hnrnpa3 Heterogeneous nuclear ribonucleoprotein A3 in Danio rerio

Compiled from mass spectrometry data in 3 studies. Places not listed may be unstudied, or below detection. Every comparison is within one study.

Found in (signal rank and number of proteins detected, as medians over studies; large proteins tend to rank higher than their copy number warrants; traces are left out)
- PAC2 cells — #480 of 6400 (1 study)
- embryo — #2900 of 7700 (1 study)
- larva — #3500 of 6000 (1 study)